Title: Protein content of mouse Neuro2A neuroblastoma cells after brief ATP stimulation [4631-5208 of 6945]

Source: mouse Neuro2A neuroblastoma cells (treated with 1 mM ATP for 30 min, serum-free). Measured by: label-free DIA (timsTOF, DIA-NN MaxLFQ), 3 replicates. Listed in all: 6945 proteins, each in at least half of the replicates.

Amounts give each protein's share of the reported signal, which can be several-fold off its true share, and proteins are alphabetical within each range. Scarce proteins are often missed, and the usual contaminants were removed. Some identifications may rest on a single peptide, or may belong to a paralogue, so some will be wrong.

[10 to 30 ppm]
* Abcc5 [Q9R1X5]
* Abhd14b [Q8VCR7]
* Abhd5 [Q9DBL9]
* Abitram [Q80ZQ9]
* Ace [P09470]
* Acp6 [Q8BP40]
* Actr5 [Q80US4]
* Adam17 [Q9Z0F8]
* Adam23 [Q9R1V7]
* Adat1 [Q9JHI2]
* Adgra3 [Q7TT36]
* Afap1 [Q80YS6]
* Agap1 [Q8BXK8]
* Ahdc1 [Q6PAL7]
* Aim2 [Q91VJ1]
* Akap10 [O88845]
* Akt1 [P31750]
* Alas1 [Q8VC19]
* Aldh7a1 [Q9DBF1]
* Alkbh8 [Q80Y20]
* Amacr [O09174]
* Ambra1 [A2AH22]
* Anapc10 [Q8K2H6]
* Antkmt [Q501J2]
* Ap4b1 [Q9WV76]
* Aplf [Q9D842]
* Appl2 [Q8K3G9]
* Arhgap10 [Q6Y5D8]
* Arhgap19 [Q8BRH3]
* Arhgef28 [P97433]
* Arid1b [E9Q4N7]
* Arid4a [F8VPQ2]
* Armh3 [Q6PD19]
* Asap2 [Q7SIG6]
* Asf1b [Q9DAP7]
* Aspm [Q8CJ27]
* Astn1 [Q61137]
* Atf6 [F6VAN0]
* Atp13a3 [Q5XF89]
* Atp7a [Q64430]
* Atpaf2 [Q91YY4]
* Avl9 [Q80U56]
* Bad [Q61337]
* Bag4 [Q8CI61]
* Bbx [Q8VBW5]
* Bckdhb [Q6P3A8]
* Bcl10 [Q9Z0H7]
* Bfar [Q8R079]
* Bhlhb9
* Bid [P70444]
* Bmp2k [Q91Z96]
* Bola3 [Q8CEI1]
* Brd8 [Q8R3B7]
* Bscl2 [Q9Z2E9]
* Bud13 [Q8R149]
* C2cd5 [Q7TPS5]
* Camlg [P49070]
* Cant1 [Q8VCF1]
* Carmil2 [Q3V3V9]
* Casp2 [P29594]
* Casp9 [Q8C3Q9]
* Ccdc92 [Q8VDN4]
* Ccs [Q9WU84]
* Cd74 [P04441]
* Cdc20 [Q9JJ66]
* Cdk17 [Q8K0D0]
* Cenph [Q9QYM8]
* Cenpq [Q9CPQ5]
* Chd7 [A2AJK6]
* Chm [Q9QXG2]
* Chpf [Q6IQX7]
* Churc1 [Q6DG52]
* Cic [Q924A2]
* Cinp [Q9D0V8]
* Clip2 [Q9Z0H8]
* Clu [Q06890]
* Cmpk2 [Q3U5Q7]
* Cnot6 [Q8K3P5]
* Cobll1 [Q3UMF0]
* Cog8 [Q9JJA2]
* Commd6 [Q3V4B5]
* Cox20 [Q9D7J4]
* Crb2 [Q80YA8]
* Crtap [Q9CYD3]
* Crtc1 [Q68ED7]
* Ctsl [P06797]
* Cwc25 [Q9DBF7]
* Cystm1 [Q8K353]
* D8Ertd738e [Q8R1F0]
* Dapk3 [O54784]
* Dcp2 [Q9CYC6]
* Ddrgk1 [Q80WW9]
* Dennd3 [A2RT67]
* Dennd4c [A6H8H2]
* Dennd5b [A2RSQ0]
* Dhx40 [Q6PE54]
* Dhx57 [Q6P5D3]
* Dicer1 [Q8R418]
* Dmxl2 [Q8BPN8]
* Dnaaf2 [Q8BPI1]
* Dnajc25 [A2ALW5]
* Dnal4 [Q9DCM4]
* Dock11 [A2AF47]
* Dock2 [Q8C3J5]
* Dph7 [Q9CYU6]
* Dppa2 [Q9CWH0]
* Dpy19l3 [Q71B07]
* Drap1 [Q9D6N5]
* Dscam [Q9ERC8]
* Dusp12 [Q9D0T2]
* Dvl3 [Q61062]
* Ecd [Q9CS74]
* Edrf1 [Q6GQV7]
* Ei24 [Q61070]
* Eif2ak4 [Q9QZ05]
* Elapor2 [Q3UZV7]
* Elmod2 [Q8BGF6]
* Eogt [Q8BYW9]
* Ep300 [B2RWS6]
* Erf [P70459]
* Erg28 [Q9ERY9]
* Ergic2 [Q9CR89]
* Ergic3 [Q9CQE7]
* Evi5 [P97366]
* Ext2 [P70428]
* Ezh2 [Q61188]
* Fabp3 [P11404]
* Fam107b [Q3TGF2]
* Fam118a [Q91YN1]
* Fam169a [Q5XG69]
* Fam234a [Q8C0Z1]
* Fam234b [Q8BYI8]
* Fancd2 [Q80V62]
* Fbxl15 [Q91W61]
* Fdft1 [P53798]
* Fdx1 [P46656]
* Fhod1 [Q6P9Q4]
* Fiz1 [Q9WTJ4]
* Fkbp15 [Q6P9Q6]
* Flad1 [Q8R123]
* Focad [A2AKG8]
* Foxk2 [Q3UCQ1]
* Foxred1 [Q3TQB2]
* Frmd5 [Q6P5H6]
* Frmd8 [Q3UFK8]
* FRRS1 [Q8K385]
* Fry [E9Q8I9]
* Gabpb1 [Q00420]
* Gan [Q8CA72]
* Gipc2 [Q9Z2H7]
* Git2 [Q9JLQ2]
* Gmppa [Q922H4]
* Gmpr [Q9DCZ1]
* Gnaz [O70443]
* Gnb4 [P29387]
* Gpat3 [Q8C0N2]
* Gpn3 [Q9D3W4]
* Gprin1 [Q3UNH4]
* Gps2 [Q921N8]
* Gramd4 [Q8CB44]
* Grm1 [P97772]
* Gsk3a [Q2NL51]
* Gtf2a1 [Q99PM3]
* H2-L [P01897]
* Hdac3 [O88895]
* Hip1r [Q9JKY5]
* Hjurp [Q6PG16]
* Hmg20a [Q9DC33]
* Hpcal4 [Q8BGZ1]
* Hscb [Q8K3A0]
* Hsd17b8 [P50171]
* Iah1 [Q9DB29]
* Ice2 [Q3UZ18]
* Ifi35 [Q9D8C4]
* Ifitm2 [Q99J93]
* Ift27 [Q9D0P8]
* Igfbp4 [P47879]
* Ilvbl [Q8BU33]
* Ing4 [Q8C0D7]
* Irf3 [P70671]
* Isca1 [Q9D924]
* Isl1 [P61372]
* Islr [Q6GU68]
* Itch [Q8C863]
* Itm2c [Q91VK4]
* Jarid2 [Q62315]
* Katna1 [Q9WV86]
* Katnb1 [Q8BG40]
* Kctd5 [Q8VC57]
* Kif14 [L0N7N1]
* Kif20b [Q80WE4]
* Klc4 [Q9DBS5]
* Klhdc10 [Q6PAR0]
* Kmt2a [P55200]
* Kndc1 [Q0KK55]
* Knl1 [Q66JQ7]
* Knstrn [Q9D9Z1]
* Kyat1 [Q8BTY1]
* Lage3 [Q9CR70]
* Ldlr [P35951]
* Leng8 [Q8CBY3]
* Lgals9 [O08573]
* Lin28b [Q45KJ6]
* Lipt1 [Q8VCM4]
* Lrrc20 [Q8CI70]
* Magi3 [Q9EQJ9]
* Man1b1 [A2AJ15]
* Man2a2 [Q8BRK9]
* Manea [Q6NXH2]
* Maneal [Q6P1J0]
* Mapk7 [Q9WVS8]
* Marchf11 [Q8CBH7]
* Max [P28574]
* Med24 [Q99K74]
* Med25 [Q8VCB2]
* Med27 [Q9DB40]
* Med4 [Q9CQA5]
* Meis2 [P97367]
* Mettl8 [A2AUU0]
* Mettl9 [Q9EPL4]
* Mib1 [Q80SY4]
* Mief1 [Q8BGV8]
* Mios [Q8VE19]
* Mpp5
* Mpzl1 [Q3TEW6]
* Mtcl1 [Q3UHU5]
* Mvk [Q9R008]
* Myl6b [Q8CI43]
* Myo19 [Q5SV80]
* Myo7a [P97479]
* N4bp1 [Q6A037]
* Nadk [P58058]
* Nbea [Q9EPN1]
* Nck2 [O55033]
* Ncor1 [Q60974]
* Ndufaf7 [Q9CWG8]
* Nek7 [Q9ES74]
* Nemp1 [Q6ZQE4]
* Neu1 [O35657]
* Nfrkb [Q6PIJ4]
* Ngrn [Q99KS2]
* Ninj1 [O70131]
* Nkx2-5 [P42582]
* Nme6 [O88425]
* Nmnat1 [Q9EPA7]
* Nprl3 [Q8VIJ8]
* Nradd [Q8CJ26]
* Nsmce3 [Q9CPR8]
* Nsun4
* Ntaq1 [Q80WB5]
* Nudt4 [Q8R2U6]
* Osgepl1 [Q6PEB4]
* Otulin [Q3UCV8]
* Oxnad1 [Q8VE38]
* P3h1 [Q3V1T4]
* Pacsin1 [Q61644]
* Paox [Q8C0L6]
* Papolg [Q6PCL9]
* Parp3 [Q3ULW8]
* Patl1 [Q3TC46]
* Pclaf [Q9CQX4]
* Pcnt [P48725]
* Pdcd7 [Q9WTY1]
* Pdp1 [Q3UV70]
* Pdss1 [Q33DR2]
* Phf20l1 [Q8CCJ9]
* Phtf2 [Q8CB19]
* Pign [Q9R1S3]
* Pik3c2a [Q61194]
* Pik3r1 [P26450]
* Pip4k2b [Q80XI4]
* Pip4p2 [Q9CZX7]
* Plekha2 [Q9ERS5]
* Plxna4 [Q80UG2]
* Pml [Q60953]
* Pnpla6 [Q3TRM4]
* Pnpo [Q91XF0]
* Poc5 [Q9DBS8]
* Pof1b [Q8K4L4]
* Polr2j [O08740]
* Polr3c [Q9D483]
* Pop5 [Q9DB28]
* Pot1 [Q91WC1]
* Ppfia2 [Q8BSS9]
* Ppox [P51175]
* Ppp1r12c [Q3UMT1]
* Ppp1r21 [Q3TDD9]
* Prcp [Q7TMR0]
* Prex1 [Q69ZK0]
* Prkag2 [Q91WG5]
* Prkd2 [Q8BZ03]
* Prpf18 [Q8BM39]
* Prps2 [Q9CS42]
* Prr11 [Q8BHE0]
* Ptprj [Q64455]
* R3hdm4 [Q4VBF2]
* Rab11fip1 [Q9D620]
* Rab2b [P59279]
* Rab33b [O35963]
* Rab3ip [Q68EF0]
* Rab8b [P61028]
* Rad17 [Q6NXW6]
* Rangrf [Q9JIB0]
* Rbis [Q0VG62]
* Rbm12b2 [Q66JV4]
* Rbmx [Q9WV02]
* Rcc1l [Q9CYF5]
* Rdh12 [Q8BYK4]
* Recql [Q9Z129]
* Recql4 [Q75NR7]
* Rhbdd1 [Q8BHC7]
* Ric8b [Q80XE1]
* Rnaseh1 [O70338]
* Rnaseh2a [Q9CWY8]
* Rnf181 [Q9CY62]
* Rngtt [O55236]
* Rnpc3 [Q3UZ01]
* Rpe [Q8VEE0]
* Rpp14 [Q9CQH8]
* Rps6ka4 [Q9Z2B9]
* Rpusd2 [Q149F1]
* Rras2 [P62071]
* Rsbn1 [Q80T69]
* Rusc1 [Q8BG26]
* Samd1 [D3YXK1]
* Sap30 [O88574]
* Scyl1 [Q9EQC5]
* Selenos [Q9BCZ4]
* Sfmbt2 [Q5DTW2]
* Sfxn2 [Q925N2]
* Sgip1 [Q8VD37]
* Sh3pxd2b [A2AAY5]
* Sik3 [Q6P4S6]
* Sin3b [Q62141]
* Sipa1 [P46062]
* Sirt7 [Q8BKJ9]
* Six4 [Q61321]
* Ska1 [Q9CPV1]
* Skp2 [Q9Z0Z3]
* Slbp [P97440]
* Slc16a6 [B1AT66]
* Slc25a19 [Q9DAM5]
* Slc25a40 [Q8BGP6]
* Slc2a6 [Q3UDF0]
* Slc35b1 [P97858]
* Slc35g2 [D3YVE8]
* Slc38a10 [Q5I012]
* Slu7 [Q8BHJ9]
* Smad4 [P97471]
* Smg9 [Q9DB90]
* Smn1 [P97801]
* Smpd2 [O70572]
* Snupn [Q80W37]
* Sorbs1 [Q62417]
* Sp3 [O70494]
* Spc25 [Q3UA16]
* Specc1l [Q2KN98]
* Spg21 [Q9CQC8]
* St3gal4 [Q91Y74]
* Stard13 [Q923Q2]
* Stat5b [P42232]
* Stim2 [P83093]
* Stk25 [Q9Z2W1]
* Stk38l [Q7TSE6]
* Stk4 [Q9JI11]
* Stn1 [Q8K2X3]
* Stx18 [Q8VDS8]
* Stxbp3 [Q60770]
* Sugp2 [Q8CH09]
* Suv39h2 [Q9EQQ0]
* Syt11 [Q9R0N3]
* Tacc2 [Q9JJG0]
* Taf1a [P97357]
* Taf2 [Q8C176]
* Taf3 [Q5HZG4]
* Taf5l [Q91WQ5]
* Tapt1 [Q4VBD2]
* Tbc1d31 [Q6NXY1]
* Tbcc [Q8VCN9]
* Tbl1x [Q9QXE7]
* Tceal1 [Q921P9]
* Tcf4 [Q60722]
* Tdp2 [Q9JJX7]
* Terf2ip [Q91VL8]
* Tgfbr1 [Q64729]
* Thnsl1 [Q8BH55]
* Timm21 [Q8CCM6]
* Tipin [Q91WA1]
* Tk2 [Q9R088]
* Tmed8 [Q3UHI4]
* Tmem161b [Q8C2L6]
* Tmem186 [Q9CR76]
* Tmem209 [Q8BRG8]
* Tmem242 [Q8VCR3]
* Tmem263 [Q9DAM7]
* Tmem68 [Q9D850]
* Tmlhe [Q91ZE0]
* Tmod1 [P49813]
* Tnrc6a [Q3UHK8]
* Tnrc6b [Q8BKI2]
* Top3a [O70157]
* Tor2a
* Tp53rk
* Tpbg [Q9Z0L0]
* Tpcn1 [Q9EQJ0]
* Tpst1 [O70281]
* Tradd [Q3U0V2]
* Trim16 [Q99PP9]
* Trim2 [Q9ESN6]
* Trim67 [Q505D9]
* Trip10 [Q8CJ53]
* Trmt11 [Q9CWH5]
* Trpc4ap [Q9JLV2]
* Tsc2 [Q61037]
* Tsen2 [Q6P7W5]
* Ttc33 [Q9D6K7]
* Ttc9c [Q810A3]
* Tti1 [Q91V83]
* Ttll4 [Q80UG8]
* Tulp3 [O88413]
* Twsg1 [Q9EP52]
* Ubr3 [Q5U430]
* Uevld [Q3U1V6]
* Usp33 [Q8R5K2]
* Uvrag [Q8K245]
* Vav3 [Q9R0C8]
* Vps41 [Q5KU39]
* Wdr35 [Q8BND3]
* Wdr41 [Q3UDP0]
* Wdr44 [Q6NVE8]
* Wdr62 [Q3U3T8]
* Wdr73 [Q9CWR1]
* Wdtc1 [Q80ZK9]
* Wee1 [P47810]
* Xpo6 [Q924Z6]
* Xylb [Q3TNA1]
* Yeats2 [Q3TUF7]
* Yipf3 [Q3UDR8]
* Ythdc2 [B2RR83]
* Yy1 [Q00899]
* Zc3h13 [E9Q784]
* Zc3h4 [Q6ZPZ3]
* Zcchc9 [Q8R1J3]
* Zcrb1 [Q9CZ96]
* Zfp36l2 [P23949]
* Zgpat [Q8VDM1]
* Znf654 [Q9DAU9]
* Znf728 [Q6P5C7]
* Znf865 [Q3U3I9]
* Znhit2 [Q9QY66]
* Zscan21 [Q07231]

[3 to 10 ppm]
* Aagab [Q8R2R3]
* Abca7 [Q91V24]
* Abl2 [Q4JIM5]
* Amz2 [Q400C8]
* Ankrd54 [Q91WK7]
* Aptx [Q7TQC5]
* Atf2 [P16951]
* Atg101 [Q9D8Z6]
* Bloc1s4 [Q8VED2]
* Bphl [Q8R164]
* Brcc3 [P46737]
* Cbx2 [P30658]
* Ccdc91 [Q9D8L5]
* Cd276 [Q8VE98]
* Cdyl [Q9WTK2]
* Cep41 [Q99NF3]
* Cep85 [Q8BMK0]
* Cnst [Q8CBC4]
* Coa8 [Q9CQW7]
* Commd1 [Q8K4M5]
* Cstf2t [Q8C7E9]
* Cuta [Q9CQ89]
* Cyb561d2 [Q9WUE3]
* Daxx [O35613]
* Decr2 [Q9WV68]
* Dock6 [Q8VDR9]
* Dtnbp1 [Q91WZ8]
* Efr3a [Q8BG67]
* Eif2ak3 [Q9Z2B5]
* Fam3a [Q9D8T0]
* Fanca [Q9JL70]
* Fbxl19 [Q6PB97]
* Fbxo33 [Q8VE08]
* Fbxo9 [Q8BK06]
* Fermt3 [Q8K1B8]
* Fggy [A2AJL3]
* Fig4 [Q91WF7]
* Fkbpl [O35450]
* Flywch1 [Q8CI03]
* Gemin6 [Q9CX53]
* Gid4 [Q9CPY6]
* Grk6 [O70293]
* Gsdmdc1
* Gtf2ird1 [Q9JI57]
* Hand2 [Q61039]
* Hmces [Q8R1M0]
* Hspa12b [Q9CZJ2]
* Iba57 [Q8CAK1]
* Ikbkg [O88522]
* Insr [P15208]
* Ints12 [Q9D168]
* Ints2 [Q80UK8]
* Kiaa0319l [Q8K135]
* Lrrn4 [P59383]
* Lysmd2 [Q9D7V2]
* Marf1 [Q8BJ34]
* Mcph1 [Q7TT79]
* Mcrs1 [Q99L90]
* Meaf6 [Q2VPQ9]
* Meak7 [Q8K0P3]
* Mettl17 [Q3U2U7]
* Mif4gd [Q3UBZ5]
* Mms22l [B1AUR6]
* Msrb2 [Q78J03]
* Mterf4 [Q8BVN4]
* Mtnd5 [P03921]
* Mto1 [Q923Z3]
* N6amt1
* Nek3 [Q9R0A5]
* Nfkb2 [Q9WTK5]
* Nkiras2 [Q9CR56]
* Nox1 [Q8CIZ9]
* Nsun6 [Q7TS68]
* Ntan1 [Q64311]
* Ogfod1 [Q3U0K8]
* P2rx7 [Q9Z1M0]
* Parp10 [Q8CIE4]
* Pctp [P53808]
* Pde5a [Q8CG03]
* Pikfyve [Q9Z1T6]
* Plekha6 [Q7TQG1]
* Prelid1 [Q8R107]
* Prkar1b [P12849]
* Ptpn13 [Q64512]
* R3hdm2 [Q80TM6]
* Ralgapa1 [Q6GYP7]
* Rb1cc1 [Q9ESK9]
* Rbsn [Q80Y56]
* Rcan1 [Q9JHG6]
* Reep6 [Q9JM62]
* Rictor [Q6QI06]
* Riok1 [Q922Q2]
* Ripor1 [Q68FE6]
* Rnf214 [Q8BFU3]
* Rps6kb2 [Q9Z1M4]
* Sgf29 [Q9DA08]
* Slc25a46 [Q9CQS4]
* Slc30a5 [Q8R4H9]
* Slc4a7 [Q8BTY2]
* Slc5a3 [Q9JKZ2]
* Smg1 [Q8BKX6]
* Snrnp27 [Q8K194]
* Snx16 [Q8C080]
* Spart [Q8R1X6]
* Srgap3 [Q812A2]
* St3gal5 [O88829]
* Stat6 [P52633]
* Stx17 [Q9D0I4]
* Sufu [Q9Z0P7]
* Tada3 [Q8R0L9]
* Tasor2 [Q5DTT3]
* Tbc1d25 [A1A5B6]
* Tent4b [Q68ED3]
* Tgfbrap1 [Q3UR70]
* Tmem245 [B1AZA5]
* Tmub2 [Q3V209]
* Tor1a [Q9ER39]
* Tpbgl [Q8C013]
* Traf6 [P70196]
* Tub [P50586]
* Twf2 [Q9Z0P5]
* Usf2 [Q64705]
* Wrap53 [Q8VC51]
* Ydjc [Q14BV6]
* Yipf6 [Q8BR70]
* Yju2 [Q9D6J3]
* Znf568 [E9PYI1]